Title: Lipid differences between cerebellum and cerebral cortex in aged C57BL/6N mice

Cerebellum and cerebral cortex were dissected from the same PBS-perfused male and female C57BL/6N mice aged 92 weeks. Lipids were extracted and profiled by reversed-phase LC-MS in negative ion mode. The cerebellum contains substantial white matter, while the cortical sample is largely grey matter, so myelin lipids are expected to differ between them.

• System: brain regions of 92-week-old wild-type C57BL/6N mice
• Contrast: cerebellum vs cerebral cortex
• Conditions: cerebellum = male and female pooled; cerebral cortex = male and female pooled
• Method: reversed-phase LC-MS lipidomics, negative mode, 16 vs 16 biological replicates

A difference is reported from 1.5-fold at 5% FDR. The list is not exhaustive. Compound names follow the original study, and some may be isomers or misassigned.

Of 300 compounds compared, 40 were higher and 34 lower in “cerebellum” than in “cerebral cortex”.

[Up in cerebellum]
• PE O-40:1 or PE P-40:0 [64-fold, 16/16 agree]
• PE 17:1_20:4 [60-fold, 15/16 agree]
• PS O-16:1_18:1 or PS P-16:0_18:1 [12-fold, 15/16 agree]
• PE 23:0_18:1 [5.1-fold, 15/16 agree]
• PE O-42:2 or PE P-42:1 [4.4-fold, 16/16 agree]
• PE O-18:0_20:0 [4.4-fold, 15/16 agree]
• PE O-18:0_22:1 [4.4-fold, 16/16 agree]
• PI 14:0_16:0 [3.6-fold, 15/16 agree]
• PE 24:0_18:1 [3.5-fold, 16/16 agree]
• PI 16:0_20:5 [3.4-fold, 16/16 agree]
• PE 18:1_19:1 [3.3-fold, 16/16 agree]
• Cholesterol sulfate [2.9-fold, 16/16 agree]
• PE 20:1_20:2 or PE 18:1_22:2 [2.9-fold, 16/16 agree]
• PI 16:0_16:1 [2.9-fold, 16/16 agree]
• PE O-38:1 or PE P-38:0 [2.7-fold, 16/16 agree]
• PG 17:0_18:1 [2.7-fold, 14/16 agree]
• EPA [2.4-fold, 16/16 agree]
• PE O-37:3 or PE P-37:2 [2.3-fold, 16/16 agree]
• PE O-37:2 or PE P-37:1 [2.2-fold, 16/16 agree]
• PE P-39:1 or PE O-39:2 [2.1-fold, 16/16 agree]
• PE O-35:2 or PE P-35:1 [2.1-fold, 16/16 agree]
• PE 18:1_20:1 [2-fold, 16/16 agree]
• PE O-42:3 or PE P-42:2 [2-fold, 16/16 agree]
• PE O-33:2 or PE P-33:1 [1.9-fold, 16/16 agree]
• PS 20:1_22:6 [1.9-fold, 16/16 agree]
• PE O-40:3 or PE P-40:2 [1.9-fold, 16/16 agree]
• PE O-38:2 or PE P-38:1 [1.9-fold, 16/16 agree]
• PS 22:6_22:6 [1.8-fold, 16/16 agree]
• PE 17:1_18:1 [1.8-fold, 16/16 agree]
• PE 18:1_22:1 [1.8-fold, 16/16 agree]
• PE O-35:3 or PE P-35:2 [1.8-fold, 16/16 agree]
• PE O-40:2 or PE P-40:1 [1.7-fold, 16/16 agree]
• PI 17:0_22:6 [1.7-fold, 16/16 agree]
• PE 20:0_22:6 [1.7-fold, 16/16 agree]
• PC 38:2 [1.7-fold, 16/16 agree]
• PE 18:0_22:1 [1.7-fold, 16/16 agree]
• PE 18:1_24:1 [1.6-fold, 16/16 agree]
• PS 22:5_22:6 [1.5-fold, 16/16 agree]
• PS 18:1_18:1 [1.5-fold, 16/16 agree]
• PS 18:1_20:1 [1.5-fold, 16/16 agree]

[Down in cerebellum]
• PS O-16:1_22:6 or PS P-16:0_22:6 [41-fold, 16/16 agree]
• PE 20:0_20:4 [5.6-fold, 16/16 agree]
• Cer 34:2;O2 [5.1-fold, 15/16 agree]
• PG 16:0_17:0 [5.1-fold, 14/16 agree]
• PE O-38:8 or PE P-38:7 [4.2-fold, 16/16 agree]
• PE 14:0_22:6 [3.7-fold, 16/16 agree]
• PS 41:6 [3.5-fold, 13/16 agree]
• PE O-16:0_22:4 [2.9-fold, 16/16 agree]
• FA 22:3 [2.8-fold, 16/16 agree]
• PS 18:0_22:5 [2.7-fold, 16/16 agree]
• PG 16:0_20:4 [2.6-fold, 16/16 agree]
• LPS 22:6 [2.4-fold, 15/16 agree]
• PG 20:4_22:6 [2.3-fold, 16/16 agree]
• PI O-16:0_20:4 [2.3-fold, 16/16 agree]
• PE O-18:0_22:4 [2.3-fold, 16/16 agree]
• FA 20:3 [2.3-fold, 16/16 agree]
• FA 24:4 [2.2-fold, 16/16 agree]
• Linolenic acid [2.1-fold, 15/16 agree]
• PI O-16:0_22:6 [2-fold, 16/16 agree]
• PG 16:0_16:0 [2-fold, 16/16 agree]
• PI 16:0_16:0 [1.8-fold, 16/16 agree]
• PE 18:0_22:5 [1.8-fold, 15/16 agree]
• FA 22:4 [1.7-fold, 16/16 agree]
• PE 16:0_16:0 [1.7-fold, 16/16 agree]
• SM 36:2;O2 [1.7-fold, 16/16 agree]
• PE O-38:4 or PE P-38:3 [1.6-fold, 16/16 agree]
• PI 20:4_20:4 [1.6-fold, 16/16 agree]
• PC 36:4 [1.6-fold, 16/16 agree]
• GlcCer 34:2;O2 [1.6-fold, 15/16 agree]
• PG 16:0_22:6 [1.6-fold, 16/16 agree]
• Cer 38:1;O2 [1.5-fold, 16/16 agree]
• PE O-32:1 or PE P-32:0 [1.5-fold, 16/16 agree]
• PS 15:1_18:1 [1.5-fold, 14/16 agree]
• PC O-36:4 [1.5-fold, 12/16 agree]

The cerebellum is higher in saturated and monounsaturated ether PE species, very-long-chain PE species and cholesterol sulfate, a pattern shared with medulla and pons that points to greater myelin content. The cortex is higher in several polyunsaturated species, such as PE O-16:0_22:4 and PE 14:0_22:6. The largest folds involve species near the detection limit in one region and should be read as presence versus near-absence rather than precise ratios.